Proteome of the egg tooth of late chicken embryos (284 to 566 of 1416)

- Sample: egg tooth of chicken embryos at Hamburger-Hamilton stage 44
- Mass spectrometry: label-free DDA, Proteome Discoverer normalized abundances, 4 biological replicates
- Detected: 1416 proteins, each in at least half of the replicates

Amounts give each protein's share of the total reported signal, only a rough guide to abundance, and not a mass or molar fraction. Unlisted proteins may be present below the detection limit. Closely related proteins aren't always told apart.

| rank | id | protein name | share (ppm) | seen in |
| --- | --- | --- | --- | --- |
| 284 | XP_001234643.2 | eukaryotic translation initiation factor 3 subunit D isoform X1 | 210 | 4/4 |
| 285 | NP_001026348.2 | transaldolase | 210 | 4/4 |
| 286 | XP_046793625.1 | neuroblast differentiation-associated protein AHNAK-like | 210 | 4/4 |
| 287 | MVP | Major vault protein | 210 | 4/4 |
| 288 | NP_001264271.2 | small ribosomal subunit protein eS24 isoform 1 | 210 | 4/4 |
| 289 | JAS03214.1 | Z-linked ATP synthase, H+ transporting, mitochondrial F1 complex, alpha subunit 1, cardiac muscle | 210 | 4/4 |
| 290 | NP_001026007.2 | small ribosomal subunit protein uS3 | 210 | 4/4 |
| 291 | AAA48988.1 | nonmuscle myosin heavy chain | 200 | 4/4 |
| 292 | EIF3H | Eukaryotic translation initiation factor 3 subunit H | 200 | 4/4 |
| 293 | P28318 | Protein MRP-126 | 200 | 4/4 |
| 294 | XP_416493.5 | cystatin-A | 200 | 4/4 |
| 295 | 1QH4 | D Chain D, CREATINE KINASE | 200 | 4/4 |
| 296 | XP_040513251.1 | ubiquitin-like modifier-activating enzyme 1 isoform X1, partial | 200 | 4/4 |
| 297 | 3A3Q | A Chain A, Lysozyme C | 200 | 4/4 |
| 298 | CARS1 | Cysteine--tRNA ligase, cytoplasmic | 190 | 4/4 |
| 299 | RPL35 | Large ribosomal subunit protein uL29 | 190 | 4/4 |
| 300 | XP_046787731.1 | annexin A4 | 190 | 4/4 |
| 301 | XP_040538426.1 | epidermal differentiation-specific protein-like | 190 | 4/4 |
| 302 | XP_003642868.2 | keratin, type I cytoskeletal 19 | 190 | 4/4 |
| 303 | XP_040525423.1 | 60S ribosomal protein L36a | 190 | 4/4 |
| 304 | XP_040510918.1 | proteasome subunit beta type-5 isoform X1 | 190 | 4/4 |
| 305 | XP_015157021.1 | ATP-dependent RNA helicase DDX3X isoform X1 | 190 | 4/4 |
| 306 | 1304250A | lectin,beta galactoside binding | 180 | 4/4 |
| 307 | XP_040511080.1 | stress-induced-phosphoprotein 1 isoform X1 | 180 | 4/4 |
| 308 | XP_415765.4 | malate dehydrogenase, mitochondrial isoform X1 | 180 | 4/4 |
| 309 | XP_040531519.1 | heterogeneous nuclear ribonucleoprotein A3 isoform X1 | 180 | 4/4 |
| 310 | TPI1 | Triosephosphate isomerase | 180 | 4/4 |
| 311 | CAG32296.1 | hypothetical protein RCJMB04_22f12 | 180 | 4/4 |
| 312 | XP_025007473.2 | prosaposin isoform X1 | 180 | 4/4 |
| 313 | 1KXY | A Chain A, LYSOZYME | 170 | 4/4 |
| 314 | BAU68253.1 | type II alpha-keratin IIC | 170 | 4/4 |
| 315 | XP_040518490.1 | prostatic acid phosphatase isoform X1 | 170 | 4/4 |
| 316 | 1UHG | A Chain A, Ovalbumin | 170 | 4/4 |
| 317 | NUDT16L1 | Tudor-interacting repair regulator protein | 170 | 4/4 |
| 318 | XP_040549891.1 | uridylate-specific endoribonuclease | 160 | 4/4 |
| 319 | P09244 | Tubulin beta-7 chain | 160 | 4/4 |
| 320 | XP_040537928.1 | isoleucine--tRNA ligase, cytoplasmic isoform X1 | 160 | 4/4 |
| 321 | CAG31411.1 | hypothetical protein RCJMB04_6b22 | 160 | 4/4 |
| 322 | XP_046781620.1 | lysine--tRNA ligase isoform X1 | 160 | 4/4 |
| 323 | CAG31967.1 | hypothetical protein RCJMB04_14j19 | 160 | 4/4 |
| 324 | P02659 | Apovitellenin-1 | 160 | 4/4 |
| 325 | XP_046774661.1 | eukaryotic translation initiation factor 5 isoform X1 | 160 | 4/4 |
| 326 | NP_001186585.2 | glutathione-specific gamma-glutamylcyclotransferase 1 | 160 | 4/4 |
| 327 | XP_015144392.1 | BAG family molecular chaperone regulator 3 isoform X1 | 160 | 4/4 |
| 328 | ACTR3 | Actin-related protein 3 | 160 | 4/4 |
| 329 | BTF3L4 | Transcription factor BTF3 homolog 4 | 160 | 4/4 |
| 330 | XP_046769165.1 | heat shock cognate protein HSP 90-beta isoform X1 | 160 | 4/4 |
| 331 | XP_040550309.1 | 40S ribosomal protein S5, partial | 160 | 4/4 |
| 332 | XP_046779627.1 | nucleolin isoform X5 | 150 | 4/4 |
| 333 | RPL37A | Large ribosomal subunit protein eL43 | 150 | 4/4 |
| 334 | NP_001106132.1 | ovomucoid isoform 2 precursor | 150 | 4/4 |
| 335 | NP_001006303.1 | 6-phosphogluconate dehydrogenase, decarboxylating | 150 | 4/4 |
| 336 | XP_040512775.2 | eukaryotic translation initiation factor 3 subunit C-like, partial | 150 | 4/4 |
| 337 | CAH65129.1 | hypothetical protein RCJMB04_3o20 | 150 | 4/4 |
| 338 | NP_001182352.1 | protein MEMO1 | 150 | 4/4 |
| 339 | CAG31299.1 | hypothetical protein RCJMB04_4n15 | 150 | 4/4 |
| 340 | XP_015134167.1 | heterogeneous nuclear ribonucleoprotein H3 isoform X1 | 140 | 4/4 |
| 341 | LDHB | L-lactate dehydrogenase B chain | 140 | 4/4 |
| 342 | XP_015137927.2 | protein-glutamine gamma-glutamyltransferase 5-like | 140 | 4/4 |
| 343 | XP_015140475.3 | CAD protein isoform X1 | 140 | 4/4 |
| 344 | CAG31125.1 | hypothetical protein RCJMB04_2j13 | 140 | 4/4 |
| 345 | NP_001129149.1 | eukaryotic peptide chain release factor GTP-binding subunit ERF3A | 140 | 4/4 |
| 346 | CAG31772.1 | hypothetical protein RCJMB04_10n18 | 140 | 4/4 |
| 347 | XP_040538806.1 | eukaryotic peptide chain release factor subunit 1 | 140 | 4/4 |
| 348 | ACP1 | Low molecular weight phosphotyrosine protein phosphatase | 140 | 4/4 |
| 349 | CAR80284.1 | unnamed protein product | 140 | 4/4 |
| 350 | PDIA3 | Protein disulfide-isomerase A3 | 130 | 4/4 |
| 351 | XP_040547949.1 | importin subunit beta-1 | 130 | 4/4 |
| 352 | XP_046775807.1 | voltage-dependent anion-selective channel protein 2 isoform X1 | 130 | 4/4 |
| 353 | XP_040520679.1 | epidermal retinol dehydrogenase 2 | 130 | 4/4 |
| 354 | XP_040547767.1 | keratin, type I cytoskeletal 19 | 130 | 4/4 |
| 355 | CAG32232.1 | hypothetical protein RCJMB04_20i16 | 130 | 4/4 |
| 356 | CAH65098.1 | hypothetical protein RCJMB04_3j20 | 130 | 4/4 |
| 357 | CAG31534.1 | hypothetical protein RCJMB04_7i20 | 130 | 4/4 |
| 358 | NP_001026361.1 | 26S proteasome regulatory subunit 6A | 130 | 4/4 |
| 359 | NP_001038137.2 | calpain-1 catalytic subunit | 130 | 4/4 |
| 360 | XP_015143679.2 | prosaposin isoform X1 | 130 | 4/4 |
| 361 | XP_040549017.1 | calreticulin | 120 | 4/4 |
| 362 | XP_040533917.1 | 4-trimethylaminobutyraldehyde dehydrogenase | 120 | 4/4 |
| 363 | XP_040507774.1 | adenylyl cyclase-associated protein 1 isoform X1 | 120 | 4/4 |
| 364 | EIF3J | Eukaryotic translation initiation factor 3 subunit J | 120 | 4/4 |
| 365 | XP_046761274.1 | calpastatin isoform X1 | 120 | 4/4 |
| 366 | FDPS | Farnesyl pyrophosphate synthase | 120 | 4/4 |
| 367 | XP_040549728.1 | keratin, type II cytoskeletal 4-like isoform X1 | 120 | 4/4 |
| 368 | XP_046757617.1 | gelsolin isoform X5 | 120 | 4/4 |
| 369 | NP_989928.1 | eukaryotic translation initiation factor 2 subunit 2 | 120 | 4/4 |
| 370 | NP_989905.1 | filamin-A | 120 | 4/4 |
| 371 | XP_040513252.1 | eukaryotic translation initiation factor 3 subunit C-like | 120 | 4/4 |
| 372 | IGF2BP3 | Insulin-like growth factor 2 mRNA-binding protein 3 | 120 | 4/4 |
| 373 | XP_040530293.1 | inorganic pyrophosphatase | 120 | 4/4 |
| 374 | DAA05165.1 |  | 120 | 4/4 |
| 375 | DBI | Acyl-CoA-binding protein | 120 | 4/4 |
| 376 | YARS1 | Tyrosine--tRNA ligase, cytoplasmic | 120 | 4/4 |
| 377 | PSMA1 | Proteasome subunit alpha type-1 | 120 | 4/4 |
| 378 | P24032 | Myosin regulatory light chain 2, smooth muscle minor isoform | 110 | 4/4 |
| 379 | XP_046781377.1 | nuclear transport factor 2 isoform X1 | 110 | 4/4 |
| 380 | NP_001007906.1 | proteasome subunit beta type-1 | 110 | 4/4 |
| 381 | XP_040513173.1 | N-alpha-acetyltransferase 10, partial | 110 | 4/4 |
| 382 | NP_001026571.1 | asparagine--tRNA ligase, cytoplasmic | 110 | 4/4 |
| 383 | B37059 | creatine kinase (EC 2.7.3.2) chain Bb - chicken | 110 | 4/4 |
| 384 | NP_001338364.1 | epidermal differentiation protein containing cysteine histidine motifs 2 | 110 | 4/4 |
| 385 | NP_001026759.1 | 6-phosphogluconolactonase | 110 | 4/4 |
| 386 | DDX39B | Spliceosome RNA helicase DDX39B | 110 | 4/4 |
| 387 | XP_025001581.1 | dnaJ homolog subfamily B member 1 isoform X1 | 110 | 4/4 |
| 388 | BAF62984.1 | Hep21 protein | 110 | 4/4 |
| 389 | BLMH | Bleomycin hydrolase | 110 | 4/4 |
| 390 | XP_040527113.1 | eukaryotic translation initiation factor 4E isoform X1 | 110 | 4/4 |
| 391 | EIF5A2 | Eukaryotic translation initiation factor 5A-2 | 110 | 4/4 |
| 392 | XP_046762283.1 | L-lactate dehydrogenase B chain isoform X1 | 110 | 3/4 |
| 393 | PTGES3 | Prostaglandin E synthase 3 | 110 | 4/4 |
| 394 | NP_001170988.1 | motile sperm domain-containing protein 2 isoform 1 | 110 | 4/4 |
| 395 | NP_001074329.2 | tubulin beta-3 chain | 110 | 4/4 |
| 396 | XP_001236782.2 | ubiquitin thioesterase OTUB1 | 110 | 4/4 |
| 397 | XP_046786741.1 | microtubule-associated protein RP/EB family member 1 isoform X1 | 100 | 4/4 |
| 398 | XP_015145579.2 | tubulin alpha-4A chain | 100 | 4/4 |
| 399 | XP_046766812.1 | ADP-ribosylation factor 1 isoform X1 | 100 | 4/4 |
| 400 | 1FLY | A Chain A, LYSOZYME | 100 | 4/4 |
| 401 | inhouse_TGM1 |  | 100 | 4/4 |
| 402 | NP_001333378.1 | phospholipid hydroperoxide glutathione peroxidase, mitochondrial isoform B precursor | 100 | 4/4 |
| 403 | S100A11 | Protein S100-A11 | 100 | 4/4 |
| 404 | SRSF1 | Serine/arginine-rich splicing factor 1 | 100 | 4/4 |
| 405 | XP_040548184.2 | feather keratin 1-like isoform X2 | 97 | 4/4 |
| 406 | LMNB2 | Lamin-B2 | 96 | 4/4 |
| 407 | BAA75497.1 | ezrin | 95 | 4/4 |
| 408 | XP_040523530.1 | lactoylglutathione lyase isoform X2 | 94 | 4/4 |
| 409 | CAH65122.1 | hypothetical protein RCJMB04_3n18 | 93 | 4/4 |
| 410 | XP_046776143.1 | peptidyl-prolyl cis-trans isomerase F, mitochondrial isoform X2 | 92 | 4/4 |
| 411 | XP_046755365.1 | alanine--tRNA ligase, cytoplasmic isoform X1 | 92 | 4/4 |
| 412 | XP_046788462.1 | protein TsetseEP-like isoform X1 | 91 | 4/4 |
| 413 | XP_046800925.1 | hornerin isoform X44 | 91 | 4/4 |
| 414 | PSMD13 | 26S proteasome non-ATPase regulatory subunit 13 | 91 | 4/4 |
| 415 | XP_040549730.1 | keratin, type II cytoskeletal 7 isoform X1 | 91 | 4/4 |
| 416 | XP_040551243.1 | heterogeneous nuclear ribonucleoprotein U-like protein 2 | 90 | 4/4 |
| 417 | AAD03346.1 | beta-H globin | 89 | 4/4 |
| 418 | NP_001376228.1 | eukaryotic translation initiation factor 4H | 88 | 4/4 |
| 419 | NP_001026416.3 | glutathione S-transferase LANCL1 | 88 | 4/4 |
| 420 | XP_046786546.1 | protein TENP isoform X2 | 88 | 4/4 |
| 421 | NP_001006501.1 | adenosine kinase | 88 | 4/4 |
| 422 | XP_040507028.1 | protein/nucleic acid deglycase DJ-1 isoform X1 | 87 | 4/4 |
| 423 | 2209256A | rab2 gene | 85 | 4/4 |
| 424 | XP_040537262.1 | gigaxonin isoform X1 | 85 | 4/4 |
| 425 | NP_001007949.1 | alpha-centractin | 84 | 4/4 |
| 426 | NP_001026711.1 | ubiquitin-conjugating enzyme E2 K | 84 | 4/4 |
| 427 | XP_015130669.2 | CAP-Gly domain-containing linker protein 1 isoform X1 | 84 | 4/4 |
| 428 | PSMA7 | Proteasome subunit alpha type-7 | 84 | 4/4 |
| 429 | XP_025001583.1 | eukaryotic translation initiation factor 3 subunit G | 83 | 4/4 |
| 430 | HBAA | Hemoglobin subunit alpha-A | 82 | 4/4 |
| 431 | EIF3M | Eukaryotic translation initiation factor 3 subunit M | 82 | 4/4 |
| 432 | PSMD1 | 26S proteasome non-ATPase regulatory subunit 1 | 82 | 4/4 |
| 433 | NP_001033585.1 | eukaryotic translation initiation factor 5B | 81 | 4/4 |
| 434 | 1OZ0 | B Chain B, Bifunctional purine biosynthesis protein PURH | 81 | 4/4 |
| 435 | XP_424846.3 | phosphoserine aminotransferase isoform X1 | 81 | 4/4 |
| 436 | NP_001305368.1 | protein-arginine deiminase type-1 | 80 | 4/4 |
| 437 | NP_001072963.1 | actin-related protein 2/3 complex subunit 1A | 80 | 4/4 |
| 438 | NP_001383406.2 | laminin subunit beta-1 precursor | 79 | 4/4 |
| 439 | XP_046789182.1 | ATP-citrate synthase isoform X3 | 79 | 4/4 |
| 440 | XP_046771235.1 | glutathione S-transferase isoform X2 | 78 | 4/4 |
| 441 | XP_015149956.1 | V-type proton ATPase catalytic subunit A isoform X1 | 78 | 4/4 |
| 442 | XP_417389.3 | exportin-2 | 78 | 4/4 |
| 443 | TOM1 | Target of Myb1 membrane trafficking protein | 77 | 4/4 |
| 444 | XP_040512782.1 | fructose-bisphosphate aldolase A | 77 | 4/4 |
| 445 | XP_015154772.1 | 26S proteasome non-ATPase regulatory subunit 11 isoform X3 | 77 | 4/4 |
| 446 | AAL91920.1 | galectin-3TM1 isoform containing transmembrane spanning domain | 77 | 4/4 |
| 447 | NP_989634.2 | NADP-dependent malic enzyme | 77 | 4/4 |
| 448 | NP_001257591.1 | ras-related protein Rab-1A | 77 | 4/4 |
| 449 | ACTR2 | Actin-related protein 2 | 77 | 4/4 |
| 450 | RARS1 | Arginine--tRNA ligase, cytoplasmic | 76 | 4/4 |
| 451 | CAG31598.1 | hypothetical protein RCJMB04_8j15 | 75 | 4/4 |
| 452 | XP_040503244.2 | ubiquitin carboxyl-terminal hydrolase 7 isoform X1 | 75 | 4/4 |
| 453 | CAG31501.1 | hypothetical protein RCJMB04_7b21 | 75 | 4/4 |
| 454 | XP_015134364.1 | proteasome subunit alpha type-4 isoform X1 | 75 | 4/4 |
| 455 | XP_025001044.1 | dynactin subunit 2 isoform X1 | 74 | 4/4 |
| 456 | XP_040524881.1 | heterogeneous nuclear ribonucleoprotein U | 74 | 4/4 |
| 457 | XP_040511027.1 | 26S proteasome non-ATPase regulatory subunit 8 isoform X1 | 72 | 4/4 |
| 458 | XP_046781917.1 | filamin-B isoform X6 | 71 | 4/4 |
| 459 | NP_001025828.2 | huntingtin-interacting protein 1-related protein isoform 1 | 71 | 4/4 |
| 460 | CAH65430.1 | hypothetical protein RCJMB04_34d13 | 71 | 4/4 |
| 461 | H2A-IX | Histone H2A.J | 71 | 4/4 |
| 462 | XP_040528875.1 | galactocerebrosidase isoform X2 | 70 | 4/4 |
| 463 | XP_040538179.1 | ADP-ribosylation factor-like protein 8B isoform X1 | 70 | 4/4 |
| 464 | DDB1 | DNA damage-binding protein 1 | 69 | 4/4 |
| 465 | XP_040537516.1 | 26S proteasome non-ATPase regulatory subunit 6 | 69 | 4/4 |
| 466 | NP_001278998.1 | 26S proteasome regulatory subunit 8 | 69 | 4/4 |
| 467 | XP_015146362.1 | uricase | 69 | 2/4 |
| 468 | VTG2 | Vitellogenin-2 | 68 | 4/4 |
| 469 | XP_046798758.1 | annexin A11 isoform X1 | 68 | 4/4 |
| 470 | BDI00299.1 | immunoglobulin Y heavy chain | 67 | 4/4 |
| 471 | XP_040545693.1 | proteasome subunit beta type-2 | 67 | 4/4 |
| 472 | XP_040517535.1 | ubiquitin carboxyl-terminal hydrolase 5 isoform X1 | 67 | 4/4 |
| 473 | NP_001025975.1 | eukaryotic translation initiation factor 1A, X-chromosomal | 67 | 4/4 |
| 474 | NP_001383106.1 | clusterin precursor | 67 | 4/4 |
| 475 | 1006233A | protein,riboflavin binding | 67 | 3/4 |
| 476 | XP_040549255.1 | trans-1,2-dihydrobenzene-1,2-diol dehydrogenase | 66 | 4/4 |
| 477 | XP_040538247.1 | ras-related protein Rab-7a isoform X1 | 66 | 4/4 |
| 478 | NP_001026533.1 | 26S proteasome non-ATPase regulatory subunit 3 | 65 | 4/4 |
| 479 | XP_046767005.1 | basic leucine zipper and W2 domain-containing protein 2 isoform X1 | 65 | 4/4 |
| 480 | NP_001012847.1 | ubiquitin-like protein 3 | 65 | 4/4 |
| 481 | PGK | Phosphoglycerate kinase | 65 | 4/4 |
| 482 | TUBA1A | Tubulin alpha-1A chain | 65 | 4/4 |
| 483 | JAS03212.1 | Gallus gallus Z-linked basic transcription factor 3 | 65 | 4/4 |
| 484 | NP_001025877.2 | 26S proteasome non-ATPase regulatory subunit 12 | 64 | 4/4 |
| 485 | XP_040508475.1 | keratin-associated protein 9-1 isoform X3 | 64 | 4/4 |
| 486 | XP_040541063.1 | SEC14-like protein 2 isoform X1 | 64 | 4/4 |
| 487 | XP_015130895.1 | dynein light chain 1, cytoplasmic | 64 | 4/4 |
| 488 | XP_015128553.2 | trans-1,2-dihydrobenzene-1,2-diol dehydrogenase | 64 | 4/4 |
| 489 | NP_001384565.1 | phenylalanine--tRNA ligase alpha subunit | 64 | 4/4 |
| 490 | LMNB1 | Lamin-B1 | 63 | 4/4 |
| 491 | XP_420496.3 | aminoacyl tRNA synthase complex-interacting multifunctional protein 1 isoform X1 | 63 | 4/4 |
| 492 | NP_001244213.1 | actin-related protein 2/3 complex subunit 4 | 62 | 4/4 |
| 493 | XP_040502845.1 | calnexin isoform X1 | 62 | 4/4 |
| 494 | XP_040520321.1 | desmoglein-2 isoform X1 | 61 | 4/4 |
| 495 | XP_040547973.1 | proteasome subunit beta type-3 | 61 | 4/4 |
| 496 | XP_040507650.1 | acyl-protein thioesterase 2 isoform X1 | 60 | 4/4 |
| 497 | XP_046760661.1 | uroplakin-1b isoform X1 | 60 | 4/4 |
| 498 | XP_015155426.1 | small glutamine-rich tetratricopeptide repeat-containing protein alpha isoform X1 | 59 | 4/4 |
| 499 | XP_040519107.1 | serpin B10 | 59 | 4/4 |
| 500 | NP_001264782.3 | glutathione peroxidase 1 | 59 | 4/4 |
| 501 | NP_001264276.1 | annexin A7 | 59 | 4/4 |
| 502 | PAFAH1B1 | Lissencephaly-1 homolog | 59 | 4/4 |
| 503 | PSMC1 | 26S proteasome regulatory subunit 4 | 59 | 4/4 |
| 504 | XP_040535010.1 | coatomer subunit beta' | 59 | 4/4 |
| 505 | JAS03170.1 | Z-linked thioredoxin like 1 | 59 | 4/4 |
| 506 | ABC54574.1 | fatty acid translocase | 58 | 4/4 |
| 507 | XP_046781162.1 | dnaJ homolog subfamily A member 4 isoform X1 | 58 | 4/4 |
| 508 | XP_040539023.1 | serine protease inhibitor Kazal-type 5 isoform X1 | 58 | 4/4 |
| 509 | XP_040538569.2 | ovomucoid-like | 58 | 4/4 |
| 510 | XP_040521609.1 | peroxisomal carnitine O-octanoyltransferase | 58 | 4/4 |
| 511 | XP_040505004.1 | protein SET isoform X1 | 57 | 4/4 |
| 512 | CAG32009.1 | hypothetical protein RCJMB04_15n8 | 57 | 4/4 |
| 513 | XP_046789253.1 | phosphoethanolamine/phosphocholine phosphatase isoform X3 | 57 | 4/4 |
| 514 | ACTN1 | Alpha-actinin-1 | 57 | 4/4 |
| 515 | NP_001006494.1 | 26S proteasome regulatory subunit 10B | 56 | 4/4 |
| 516 | NP_989728.1 | proteasome subunit beta type-7 | 56 | 4/4 |
| 517 | XP_015131728.2 | general vesicular transport factor p115 isoform X1 | 56 | 4/4 |
| 518 | XP_040528138.1 | tryptophan--tRNA ligase, cytoplasmic | 56 | 4/4 |
| 519 | XP_046781101.1 | acidic leucine-rich nuclear phosphoprotein 32 family member A isoform X1 | 56 | 4/4 |
| 520 | XP_040546718.1 | extracellular matrix protein 1 | 55 | 4/4 |
| 521 | NP_001012893.1 | saccharopine dehydrogenase-like oxidoreductase | 55 | 4/4 |
| 522 | XP_015142261.3 | ribonuclease inhibitor isoform X2 | 55 | 4/4 |
| 523 | NP_001026616.1 | dynactin subunit 3 | 55 | 4/4 |
| 524 | HSP90B1 | Endoplasmin | 55 | 4/4 |
| 525 | XP_015130883.2 | eIF-2-alpha kinase activator GCN1 isoform X1 | 54 | 4/4 |
| 526 | XP_040528474.1 | aldehyde dehydrogenase family 3 member B1 | 54 | 4/4 |
| 527 | XP_015138077.1 | ubiquitin-conjugating enzyme E2 variant 2 isoform X1 | 54 | 4/4 |
| 528 | NP_001264809.1 | small ribosomal subunit protein uS14 | 54 | 4/4 |
| 529 | XP_025007966.2 | aspartyl aminopeptidase isoform X1 | 53 | 4/4 |
| 530 | AAL27548.1 | transcriptional coactivator p100, partial | 53 | 4/4 |
| 531 | XP_046797578.1 | S-formylglutathione hydrolase isoform X1 | 53 | 4/4 |
| 532 | CAG31282.1 | hypothetical protein RCJMB04_4k14 | 53 | 4/4 |
| 533 | 3J0S | K Chain K, Actin, cytoplasmic 1 | 52 | 4/4 |
| 534 | XP_015151879.2 | NSFL1 cofactor p47 isoform X1 | 52 | 4/4 |
| 535 | XP_015138627.1 | nucleosome assembly protein 1-like 1 isoform X1 | 52 | 4/4 |
| 536 | CBV30363.1 | unnamed protein product | 52 | 4/4 |
| 537 | NP_001012878.2 | proteasome subunit alpha type-2 | 51 | 4/4 |
| 538 | UBE2V1 | Ubiquitin-conjugating enzyme E2 variant 1 | 51 | 4/4 |
| 539 | NP_001006180.1 | ubiquitin-conjugating enzyme E2 L3 | 51 | 4/4 |
| 540 | NP_001034376.2 | acetyl-CoA acetyltransferase, cytosolic | 51 | 4/4 |
| 541 | CBU83683.1 | unnamed protein product | 51 | 4/4 |
| 542 | CAG31862.1 | hypothetical protein RCJMB04_12i19 | 50 | 4/4 |
| 543 | XP_040513617.1 | importin-5 | 50 | 4/4 |
| 544 | CAG32634.1 | hypothetical protein RCJMB04_31j3 | 50 | 4/4 |
| 545 | XP_040546580.2 | proteasome subunit beta type-4 isoform X1 | 50 | 4/4 |
| 546 | XP_046779564.1 | vigilin isoform X1 | 50 | 4/4 |
| 547 | XP_040512765.1 | elongin-B | 49 | 4/4 |
| 548 | CBE70278.1 | Gallin protein precursor | 48 | 4/4 |
| 549 | XP_046782429.1 | protein SEC13 homolog isoform X1 | 48 | 4/4 |
| 550 | XP_046767099.1 | heterogeneous nuclear ribonucleoproteins A2/B1 isoform X1 | 48 | 4/4 |
| 551 | NP_990412.2 | catenin beta-1 | 48 | 4/4 |
| 552 | STRAP | Serine-threonine kinase receptor-associated protein | 48 | 4/4 |
| 553 | NP_001278335.1 | aminolevulinate dehydratase | 47 | 4/4 |
| 554 | XP_040544618.1 | protein-glutamine gamma-glutamyltransferase 6 isoform X3 | 47 | 4/4 |
| 555 | NP_001135862.1 | 26S proteasome non-ATPase regulatory subunit 4 | 47 | 4/4 |
| 556 | CDC42 | Cell division control protein 42 homolog | 47 | 4/4 |
| 557 | XP_040519372.1 | 1-phosphatidylinositol 4,5-bisphosphate phosphodiesterase delta-1 isoform X1 | 47 | 4/4 |
| 558 | XP_040551108.1 | 26S proteasome regulatory subunit 6B isoform X3 | 47 | 4/4 |
| 559 | XP_040538234.2 | cytochrome b-c1 complex subunit 1, mitochondrial | 46 | 4/4 |
| 560 | XP_001234816.4 | cytosolic phospholipase A2 epsilon-like | 46 | 4/4 |
| 561 | CAA82846.1 | ubiquitin-ribosomal protein fusion protein | 46 | 4/4 |
| 562 | XP_040513098.1 | rRNA 2'-O-methyltransferase fibrillarin isoform X1 | 46 | 4/4 |
| 563 | ACO1 | Cytoplasmic aconitate hydratase | 45 | 4/4 |
| 564 | XP_040521491.1 | ubiquitin carboxyl-terminal hydrolase 14 isoform X1 | 45 | 4/4 |
| 565 | HSPD1 | 60 kDa heat shock protein, mitochondrial | 45 | 4/4 |
| 566 | XP_046783248.1 | ras-related C3 botulinum toxin substrate 1 isoform X1 | 45 | 4/4 |